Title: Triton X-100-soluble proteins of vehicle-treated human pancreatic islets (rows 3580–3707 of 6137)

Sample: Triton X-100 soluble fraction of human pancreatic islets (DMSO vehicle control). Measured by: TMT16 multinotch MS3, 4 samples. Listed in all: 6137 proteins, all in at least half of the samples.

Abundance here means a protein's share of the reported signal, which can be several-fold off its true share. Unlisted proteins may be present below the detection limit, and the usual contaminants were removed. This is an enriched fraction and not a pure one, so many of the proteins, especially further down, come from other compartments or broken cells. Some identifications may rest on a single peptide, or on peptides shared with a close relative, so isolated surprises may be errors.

{"rank": 3580, "gene": "SPTLC1", "accession": "O15269", "protein_name": "Serine palmitoyltransferase 1", "abundance (ppm)": 23, "known_location": "endoplasmic reticulum"}
{"rank": 3581, "gene": "VPS50", "accession": "Q96JG6", "protein_name": "Syndetin", "abundance (ppm)": 23, "known_location": "recycling endosome and membrane"}
{"rank": 3582, "gene": "ISCA2", "accession": "Q86U28", "protein_name": "Iron-sulfur cluster assembly 2 homolog, mitochondrial", "abundance (ppm)": 23, "known_location": "mitochondrion"}
{"rank": 3583, "gene": "RUNDC1", "accession": "Q96C34", "protein_name": "RUN domain-containing protein 1", "abundance (ppm)": 23, "known_location": ""}
{"rank": 3584, "gene": "CGN", "accession": "Q9P2M7", "protein_name": "Cingulin", "abundance (ppm)": 23, "known_location": "cell junction and tight junction"}
{"rank": 3585, "gene": "GGA1", "accession": "Q9UJY5", "protein_name": "ADP-ribosylation factor-binding protein GGA1", "abundance (ppm)": 23, "known_location": "Golgi and endosome membrane"}
{"rank": 3586, "gene": "ARHGAP44", "accession": "Q17R89", "protein_name": "Rho GTPase-activating protein 44", "abundance (ppm)": 23, "known_location": "cell projection and dendritic spine"}
{"rank": 3587, "gene": "SCRIB", "accession": "Q14160", "protein_name": "Protein scribble homolog", "abundance (ppm)": 23, "known_location": "cell membrane and cell junction"}
{"rank": 3588, "gene": "WASHC2C", "accession": "Q9Y4E1", "protein_name": "WASH complex subunit 2C", "abundance (ppm)": 23, "known_location": "early endosome membrane and cell membrane"}
{"rank": 3589, "gene": "SCO2", "accession": "O43819", "protein_name": "Protein SCO2 homolog, mitochondrial", "abundance (ppm)": 23, "known_location": "mitochondrion"}
{"rank": 3590, "gene": "GCC2", "accession": "Q8IWJ2", "protein_name": "GRIP and coiled-coil domain-containing protein 2", "abundance (ppm)": 23, "known_location": "cytoplasm and Golgi"}
{"rank": 3591, "gene": "COX15", "accession": "Q7KZN9", "protein_name": "Heme A synthase COX15", "abundance (ppm)": 23, "known_location": "mitochondrion"}
{"rank": 3592, "gene": "UBE2D1", "accession": "P51668", "protein_name": "Ubiquitin-conjugating enzyme E2 D1", "abundance (ppm)": 23, "known_location": "cytoplasm"}
{"rank": 3593, "gene": "H2AX", "accession": "P16104", "protein_name": "Histone H2AX", "abundance (ppm)": 23, "known_location": "nucleus and chromosome"}
{"rank": 3594, "gene": "NCOR2", "accession": "Q9Y618", "protein_name": "Nuclear receptor corepressor 2", "abundance (ppm)": 23, "known_location": "nucleus"}
{"rank": 3595, "gene": "EHD3", "accession": "Q9NZN3", "protein_name": "EH domain-containing protein 3", "abundance (ppm)": 23, "known_location": "recycling endosome membrane and cell membrane"}
{"rank": 3596, "gene": "CERS2", "accession": "Q96G23", "protein_name": "Ceramide synthase 2", "abundance (ppm)": 23, "known_location": "endoplasmic reticulum"}
{"rank": 3597, "gene": "NDUFAF3", "accession": "Q9BU61", "protein_name": "NADH dehydrogenase [ubiquinone] 1 alpha subcomplex assembly factor 3", "abundance (ppm)": 23, "known_location": "nucleus and mitochondrion"}
{"rank": 3598, "gene": "XRCC4", "accession": "Q13426", "protein_name": "DNA repair protein XRCC4", "abundance (ppm)": 23, "known_location": "nucleus and chromosome"}
{"rank": 3599, "gene": "TOMM5", "accession": "Q8N4H5", "protein_name": "Mitochondrial import receptor subunit TOM5 homolog", "abundance (ppm)": 23, "known_location": "mitochondrion"}
{"rank": 3600, "gene": "PHKG2", "accession": "P15735", "protein_name": "Phosphorylase b kinase gamma catalytic chain, liver/testis isoform", "abundance (ppm)": 23, "known_location": ""}
{"rank": 3601, "gene": "SHOC2", "accession": "Q9UQ13", "protein_name": "Leucine-rich repeat protein SHOC-2", "abundance (ppm)": 23, "known_location": "cytoplasm and nucleus"}
{"rank": 3602, "gene": "FHIP2A", "accession": "Q5W0V3", "protein_name": "FHF complex subunit HOOK interacting protein 2A", "abundance (ppm)": 23, "known_location": ""}
{"rank": 3603, "gene": "TRADD", "accession": "Q15628", "protein_name": "Tumor necrosis factor receptor type 1-associated DEATH domain protein", "abundance (ppm)": 23, "known_location": "nucleus and cytoplasm"}
{"rank": 3604, "gene": "SMOC1", "accession": "Q9H4F8", "protein_name": "SPARC-related modular calcium-binding protein 1", "abundance (ppm)": 23, "known_location": "secreted and extracellular space"}
{"rank": 3605, "gene": "HCCS", "accession": "P53701", "protein_name": "Holocytochrome c-type synthase", "abundance (ppm)": 23, "known_location": "mitochondrion and membrane"}
{"rank": 3606, "gene": "MAN1C1", "accession": "Q9NR34", "protein_name": "Mannosyl-oligosaccharide 1,2-alpha-mannosidase IC", "abundance (ppm)": 23, "known_location": "Golgi"}
{"rank": 3607, "gene": "COL5A1", "accession": "P20908", "protein_name": "Collagen alpha-1(V) chain", "abundance (ppm)": 23, "known_location": "secreted and extracellular space"}
{"rank": 3608, "gene": "FSD1L", "accession": "Q9BXM9", "protein_name": "FSD1-like protein", "abundance (ppm)": 23, "known_location": ""}
{"rank": 3609, "gene": "MECR", "accession": "Q9BV79", "protein_name": "Enoyl-[acyl-carrier-protein] reductase, mitochondrial", "abundance (ppm)": 23, "known_location": "mitochondrion and cytoplasm"}
{"rank": 3610, "gene": "PHF6", "accession": "Q8IWS0", "protein_name": "PHD finger protein 6", "abundance (ppm)": 23, "known_location": "nucleus and nucleolus"}
{"rank": 3611, "gene": "BCL2L1", "accession": "Q07817", "protein_name": "Bcl-2-like protein 1", "abundance (ppm)": 23, "known_location": "mitochondrion and cytoplasmic vesicle"}
{"rank": 3612, "gene": "ARSB", "accession": "P15848", "protein_name": "Arylsulfatase B", "abundance (ppm)": 23, "known_location": "lysosome and cell surface"}
{"rank": 3613, "gene": "SLC18A2", "accession": "Q05940", "protein_name": "Synaptic vesicular amine transporter", "abundance (ppm)": 23, "known_location": "cytoplasmic vesicle and secretory vesicle"}
{"rank": 3614, "gene": "PKN2", "accession": "Q16513", "protein_name": "Serine/threonine-protein kinase N2", "abundance (ppm)": 23, "known_location": "cytoplasm and nucleus"}
{"rank": 3615, "gene": "GUCY1B1", "accession": "Q02153", "protein_name": "Guanylate cyclase soluble subunit beta-1", "abundance (ppm)": 23, "known_location": "cytoplasm"}
{"rank": 3616, "gene": "DPAGT1", "accession": "Q9H3H5", "protein_name": "UDP-N-acetylglucosamine--dolichyl-phosphate N-acetylglucosaminephosphotransferase", "abundance (ppm)": 23, "known_location": "endoplasmic reticulum"}
{"rank": 3617, "gene": "ADISSP", "accession": "Q9GZN8", "protein_name": "Adipose-secreted signaling protein", "abundance (ppm)": 23, "known_location": "secreted"}
{"rank": 3618, "gene": "C1QL1", "accession": "O75973", "protein_name": "C1q-related factor", "abundance (ppm)": 23, "known_location": "secreted"}
{"rank": 3619, "gene": "MMAA", "accession": "Q8IVH4", "protein_name": "Methylmalonic aciduria type A protein, mitochondrial", "abundance (ppm)": 23, "known_location": "mitochondrion and cytoplasm"}
{"rank": 3620, "gene": "TGFBI", "accession": "Q15582", "protein_name": "Transforming growth factor-beta-induced protein ig-h3", "abundance (ppm)": 23, "known_location": "secreted and extracellular space"}
{"rank": 3621, "gene": "TTC19", "accession": "Q6DKK2", "protein_name": "Tetratricopeptide repeat protein 19, mitochondrial", "abundance (ppm)": 23, "known_location": "mitochondrion"}
{"rank": 3622, "gene": "PAAF1", "accession": "Q9BRP4", "protein_name": "Proteasomal ATPase-associated factor 1", "abundance (ppm)": 23, "known_location": ""}
{"rank": 3623, "gene": "AP1G2", "accession": "O75843", "protein_name": "AP-1 complex subunit gamma-like 2", "abundance (ppm)": 23, "known_location": "Golgi and cytoplasmic vesicle membrane"}
{"rank": 3624, "gene": "ERP27", "accession": "Q96DN0", "protein_name": "Endoplasmic reticulum resident protein 27", "abundance (ppm)": 23, "known_location": "endoplasmic reticulum"}
{"rank": 3625, "gene": "LDAH", "accession": "Q9H6V9", "protein_name": "Lipid droplet-associated hydrolase", "abundance (ppm)": 23, "known_location": "lipid droplet and endoplasmic reticulum"}
{"rank": 3626, "gene": "IRF3", "accession": "Q14653", "protein_name": "Interferon regulatory factor 3", "abundance (ppm)": 23, "known_location": "cytoplasm and nucleus"}
{"rank": 3627, "gene": "HINT3", "accession": "Q9NQE9", "protein_name": "Adenosine 5'-monophosphoramidase HINT3", "abundance (ppm)": 23, "known_location": "cytoplasm and nucleus"}
{"rank": 3628, "gene": "ACOT7", "accession": "O00154", "protein_name": "Cytosolic acyl coenzyme A thioester hydrolase", "abundance (ppm)": 23, "known_location": "cytoplasm and cytosol"}
{"rank": 3629, "gene": "HMCES", "accession": "Q96FZ2", "protein_name": "Abasic site processing protein HMCES", "abundance (ppm)": 23, "known_location": "chromosome"}
{"rank": 3630, "gene": "UBE2E1", "accession": "P51965", "protein_name": "Ubiquitin-conjugating enzyme E2 E1", "abundance (ppm)": 23, "known_location": "nucleus"}
{"rank": 3631, "gene": "SDHC", "accession": "Q99643", "protein_name": "Succinate dehydrogenase cytochrome b560 subunit, mitochondrial", "abundance (ppm)": 23, "known_location": "mitochondrion"}
{"rank": 3632, "gene": "VPS51", "accession": "Q9UID3", "protein_name": "Vacuolar protein sorting-associated protein 51 homolog", "abundance (ppm)": 22, "known_location": "Golgi and recycling endosome"}
{"rank": 3633, "gene": "SH3YL1", "accession": "Q96HL8", "protein_name": "SH3 domain-containing YSC84-like protein 1", "abundance (ppm)": 22, "known_location": ""}
{"rank": 3634, "gene": "HPCAL1", "accession": "P37235", "protein_name": "Hippocalcin-like protein 1", "abundance (ppm)": 22, "known_location": "membrane"}
{"rank": 3635, "gene": "RAB32", "accession": "Q13637", "protein_name": "Ras-related protein Rab-32", "abundance (ppm)": 22, "known_location": "mitochondrion and cytoplasmic vesicle"}
{"rank": 3636, "gene": "LIG4", "accession": "P49917", "protein_name": "DNA ligase 4", "abundance (ppm)": 22, "known_location": "nucleus"}
{"rank": 3637, "gene": "WWOX", "accession": "Q9NZC7", "protein_name": "WW domain-containing oxidoreductase", "abundance (ppm)": 22, "known_location": "cytoplasm and nucleus"}
{"rank": 3638, "gene": "RMDN3", "accession": "Q96TC7", "protein_name": "Regulator of microtubule dynamics protein 3", "abundance (ppm)": 22, "known_location": "mitochondrion and cytoplasm"}
{"rank": 3639, "gene": "SEPSECS", "accession": "Q9HD40", "protein_name": "O-phosphoseryl-tRNA(Sec) selenium transferase", "abundance (ppm)": 22, "known_location": "cytoplasm"}
{"rank": 3640, "gene": "TSC22D1", "accession": "Q15714", "protein_name": "TSC22 domain family protein 1", "abundance (ppm)": 22, "known_location": "cytoplasm and nucleus"}
{"rank": 3641, "gene": "STK11", "accession": "Q15831", "protein_name": "Serine/threonine-protein kinase STK11", "abundance (ppm)": 22, "known_location": "nucleus and cytoplasm"}
{"rank": 3642, "gene": "CDCP1", "accession": "Q9H5V8", "protein_name": "CUB domain-containing protein 1", "abundance (ppm)": 22, "known_location": "cell membrane and secreted"}
{"rank": 3643, "gene": "NAP1L5", "accession": "Q96NT1", "protein_name": "Nucleosome assembly protein 1-like 5", "abundance (ppm)": 22, "known_location": "nucleus"}
{"rank": 3644, "gene": "DRAP1", "accession": "Q14919", "protein_name": "Dr1-associated corepressor", "abundance (ppm)": 22, "known_location": "nucleus"}
{"rank": 3645, "gene": "RARS2", "accession": "Q5T160", "protein_name": "Probable arginine--tRNA ligase, mitochondrial", "abundance (ppm)": 22, "known_location": "mitochondrion"}
{"rank": 3646, "gene": "SYNPO", "accession": "Q8N3V7", "protein_name": "Synaptopodin", "abundance (ppm)": 22, "known_location": "cytoplasm and cytoskeleton"}
{"rank": 3647, "gene": "LRRFIP2", "accession": "Q9Y608", "protein_name": "Leucine-rich repeat flightless-interacting protein 2", "abundance (ppm)": 22, "known_location": ""}
{"rank": 3648, "gene": "ACAD10", "accession": "Q6JQN1", "protein_name": "Acyl-CoA dehydrogenase family member 10", "abundance (ppm)": 22, "known_location": ""}
{"rank": 3649, "gene": "DR1", "accession": "Q01658", "protein_name": "Protein Dr1", "abundance (ppm)": 22, "known_location": "nucleus"}
{"rank": 3650, "gene": "CES1", "accession": "P23141", "protein_name": "Liver carboxylesterase 1", "abundance (ppm)": 22, "known_location": "endoplasmic reticulum and cytoplasm"}
{"rank": 3651, "gene": "RNGTT", "accession": "O60942", "protein_name": "mRNA-capping enzyme", "abundance (ppm)": 22, "known_location": "nucleus"}
{"rank": 3652, "gene": "CRNKL1", "accession": "Q9BZJ0", "protein_name": "Crooked neck-like protein 1", "abundance (ppm)": 22, "known_location": "nucleus"}
{"rank": 3653, "gene": "AKT1S1", "accession": "Q96B36", "protein_name": "Proline-rich AKT1 substrate 1", "abundance (ppm)": 22, "known_location": "cytoplasm and cytosol"}
{"rank": 3654, "gene": "NDUFAF1", "accession": "Q9Y375", "protein_name": "Complex I intermediate-associated protein 30, mitochondrial", "abundance (ppm)": 22, "known_location": "mitochondrion"}
{"rank": 3655, "gene": "RSRC2", "accession": "Q7L4I2", "protein_name": "Arginine/serine-rich coiled-coil protein 2", "abundance (ppm)": 22, "known_location": ""}
{"rank": 3656, "gene": "GEMIN5", "accession": "Q8TEQ6", "protein_name": "Gem-associated protein 5", "abundance (ppm)": 22, "known_location": "nucleus and nucleoplasm"}
{"rank": 3657, "gene": "AGPAT2", "accession": "O15120", "protein_name": "1-acyl-sn-glycerol-3-phosphate acyltransferase beta", "abundance (ppm)": 22, "known_location": "endoplasmic reticulum"}
{"rank": 3658, "gene": "GAR1", "accession": "Q9NY12", "protein_name": "H/ACA ribonucleoprotein complex subunit 1", "abundance (ppm)": 22, "known_location": "nucleus and nucleolus"}
{"rank": 3659, "gene": "HTRA2", "accession": "O43464", "protein_name": "Serine protease HTRA2, mitochondrial", "abundance (ppm)": 22, "known_location": "mitochondrion and endoplasmic reticulum"}
{"rank": 3660, "gene": "NECTIN3", "accession": "Q9NQS3", "protein_name": "Nectin-3", "abundance (ppm)": 22, "known_location": "cell membrane and postsynaptic cell membrane"}
{"rank": 3661, "gene": "OSBPL2", "accession": "Q9H1P3", "protein_name": "Oxysterol-binding protein-related protein 2", "abundance (ppm)": 22, "known_location": "cytoplasm and cytosol"}
{"rank": 3662, "gene": "WDFY1", "accession": "Q8IWB7", "protein_name": "WD repeat and FYVE domain-containing protein 1", "abundance (ppm)": 22, "known_location": "early endosome"}
{"rank": 3663, "gene": "TAB1", "accession": "Q15750", "protein_name": "TGF-beta-activated kinase 1 and MAP3K7-binding protein 1", "abundance (ppm)": 22, "known_location": "cytoplasm and cytosol"}
{"rank": 3664, "gene": "LDLRAP1", "accession": "Q5SW96", "protein_name": "Low density lipoprotein receptor adapter protein 1", "abundance (ppm)": 22, "known_location": "cytoplasm"}
{"rank": 3665, "gene": "DHX36", "accession": "Q9H2U1", "protein_name": "ATP-dependent DNA/RNA helicase DHX36", "abundance (ppm)": 22, "known_location": "nucleus and cytoplasm"}
{"rank": 3666, "gene": "IDUA", "accession": "P35475", "protein_name": "Alpha-L-iduronidase", "abundance (ppm)": 22, "known_location": "lysosome"}
{"rank": 3667, "gene": "RIC8A", "accession": "Q9NPQ8", "protein_name": "Chaperone Ric-8A", "abundance (ppm)": 22, "known_location": "cytoplasm and cell cortex"}
{"rank": 3668, "gene": "POFUT2", "accession": "Q9Y2G5", "protein_name": "GDP-fucose protein O-fucosyltransferase 2", "abundance (ppm)": 22, "known_location": "endoplasmic reticulum and Golgi"}
{"rank": 3669, "gene": "TRUB1", "accession": "Q8WWH5", "protein_name": "Pseudouridylate synthase TRUB1", "abundance (ppm)": 22, "known_location": "nucleus and cytoplasm"}
{"rank": 3670, "gene": "ANKRD17", "accession": "O75179", "protein_name": "Ankyrin repeat domain-containing protein 17", "abundance (ppm)": 22, "known_location": "cytoplasm and nucleus"}
{"rank": 3671, "gene": "LARP4B", "accession": "Q92615", "protein_name": "La-related protein 4B", "abundance (ppm)": 22, "known_location": "cytoplasm and cytosol"}
{"rank": 3672, "gene": "TK2", "accession": "O00142", "protein_name": "Thymidine kinase 2, mitochondrial", "abundance (ppm)": 22, "known_location": "mitochondrion"}
{"rank": 3673, "gene": "NUP210", "accession": "Q8TEM1", "protein_name": "Nuclear pore membrane glycoprotein 210", "abundance (ppm)": 22, "known_location": "nucleus and nuclear pore complex"}
{"rank": 3674, "gene": "MTHFD1L", "accession": "Q6UB35", "protein_name": "Monofunctional C1-tetrahydrofolate synthase, mitochondrial", "abundance (ppm)": 22, "known_location": "mitochondrion"}
{"rank": 3675, "gene": "TAPT1", "accession": "Q6NXT6", "protein_name": "Transmembrane anterior posterior transformation protein 1 homolog", "abundance (ppm)": 22, "known_location": "cytoplasm and cytoskeleton"}
{"rank": 3676, "gene": "MRPL35", "accession": "Q9NZE8", "protein_name": "Large ribosomal subunit protein bL35m", "abundance (ppm)": 22, "known_location": "mitochondrion"}
{"rank": 3677, "gene": "TRIM32", "accession": "Q13049", "protein_name": "E3 ubiquitin-protein ligase TRIM32", "abundance (ppm)": 22, "known_location": "cytoplasm and mitochondrion"}
{"rank": 3678, "gene": "GTF2B", "accession": "Q00403", "protein_name": "Transcription initiation factor IIB", "abundance (ppm)": 22, "known_location": "nucleus and chromosome"}
{"rank": 3679, "gene": "SRSF9", "accession": "Q13242", "protein_name": "Serine/arginine-rich splicing factor 9", "abundance (ppm)": 22, "known_location": "nucleus"}
{"rank": 3680, "gene": "SPAG7", "accession": "O75391", "protein_name": "Sperm-associated antigen 7", "abundance (ppm)": 22, "known_location": "nucleus"}
{"rank": 3681, "gene": "CASP3", "accession": "P42574", "protein_name": "Caspase-3", "abundance (ppm)": 22, "known_location": "cytoplasm"}
{"rank": 3682, "gene": "NUFIP2", "accession": "Q7Z417", "protein_name": "FMR1-interacting protein NUFIP2", "abundance (ppm)": 22, "known_location": "nucleus and cytoplasm"}
{"rank": 3683, "gene": "GALT", "accession": "P07902", "protein_name": "Galactose-1-phosphate uridylyltransferase", "abundance (ppm)": 22, "known_location": ""}
{"rank": 3684, "gene": "REEP3", "accession": "Q6NUK4", "protein_name": "Receptor expression-enhancing protein 3", "abundance (ppm)": 22, "known_location": "endoplasmic reticulum"}
{"rank": 3685, "gene": "EPB41L5", "accession": "Q9HCM4", "protein_name": "Band 4.1-like protein 5", "abundance (ppm)": 22, "known_location": "cytoplasm and cell junction"}
{"rank": 3686, "gene": "VPS8", "accession": "Q8N3P4", "protein_name": "Vacuolar protein sorting-associated protein 8 homolog", "abundance (ppm)": 22, "known_location": "early endosome"}
{"rank": 3687, "gene": "HTRA1", "accession": "Q92743", "protein_name": "Serine protease HTRA1", "abundance (ppm)": 22, "known_location": "cell membrane and secreted"}
{"rank": 3688, "gene": "COMMD1", "accession": "Q8N668", "protein_name": "COMM domain-containing protein 1", "abundance (ppm)": 22, "known_location": "nucleus and cytoplasm"}
{"rank": 3689, "gene": "DVL2", "accession": "O14641", "protein_name": "Segment polarity protein dishevelled homolog DVL-2", "abundance (ppm)": 22, "known_location": "cell membrane and cytoplasm"}
{"rank": 3690, "gene": "PPM1H", "accession": "Q9ULR3", "protein_name": "Protein phosphatase 1H", "abundance (ppm)": 22, "known_location": "nucleus and cytoplasm"}
{"rank": 3691, "gene": "GPALPP1", "accession": "Q8IXQ4", "protein_name": "GPALPP motifs-containing protein 1", "abundance (ppm)": 22, "known_location": ""}
{"rank": 3692, "gene": "TRAPPC13", "accession": "A5PLN9", "protein_name": "Trafficking protein particle complex subunit 13", "abundance (ppm)": 22, "known_location": ""}
{"rank": 3693, "gene": "RRAGC", "accession": "Q9HB90", "protein_name": "Ras-related GTP-binding protein C", "abundance (ppm)": 22, "known_location": "cytoplasm and nucleus"}
{"rank": 3694, "gene": "SLC30A7", "accession": "Q8NEW0", "protein_name": "Zinc transporter 7", "abundance (ppm)": 22, "known_location": "Golgi and cytoplasmic vesicle"}
{"rank": 3695, "gene": "RCC1L", "accession": "Q96I51", "protein_name": "RCC1-like G exchanging factor-like protein", "abundance (ppm)": 22, "known_location": "mitochondrion"}
{"rank": 3696, "gene": "RWDD4", "accession": "Q6NW29", "protein_name": "RWD domain-containing protein 4", "abundance (ppm)": 22, "known_location": ""}
{"rank": 3697, "gene": "XPO5", "accession": "Q9HAV4", "protein_name": "Exportin-5", "abundance (ppm)": 22, "known_location": "nucleus and cytoplasm"}
{"rank": 3698, "gene": "ENY2", "accession": "Q9NPA8", "protein_name": "Transcription and mRNA export factor ENY2", "abundance (ppm)": 22, "known_location": "nucleus and nucleoplasm"}
{"rank": 3699, "gene": "PGP", "accession": "A6NDG6", "protein_name": "Glycerol-3-phosphate phosphatase", "abundance (ppm)": 22, "known_location": ""}
{"rank": 3700, "gene": "DERL1", "accession": "Q9BUN8", "protein_name": "Derlin-1", "abundance (ppm)": 22, "known_location": "endoplasmic reticulum"}
{"rank": 3701, "gene": "PTP4A2", "accession": "Q12974", "protein_name": "Protein tyrosine phosphatase type IVA 2", "abundance (ppm)": 22, "known_location": "cell membrane and early endosome"}
{"rank": 3702, "gene": "CUZD1", "accession": "Q86UP6", "protein_name": "CUB and zona pellucida-like domain-containing protein 1", "abundance (ppm)": 22, "known_location": "zymogen granule membrane"}
{"rank": 3703, "gene": "MED16", "accession": "Q9Y2X0", "protein_name": "Mediator of RNA polymerase II transcription subunit 16", "abundance (ppm)": 22, "known_location": "nucleus"}
{"rank": 3704, "gene": "DGKZ", "accession": "Q13574", "protein_name": "Diacylglycerol kinase zeta", "abundance (ppm)": 22, "known_location": "nucleus and cytoplasm"}
{"rank": 3705, "gene": "DNAJC9", "accession": "Q8WXX5", "protein_name": "DnaJ homolog subfamily C member 9", "abundance (ppm)": 21, "known_location": "nucleus and cytoplasm"}
{"rank": 3706, "gene": "SERPINC1", "accession": "P01008", "protein_name": "Antithrombin-III", "abundance (ppm)": 21, "known_location": "secreted and extracellular space"}
{"rank": 3707, "gene": "DDX55", "accession": "Q8NHQ9", "protein_name": "ATP-dependent RNA helicase DDX55", "abundance (ppm)": 21, "known_location": "nucleus and nucleoplasm"}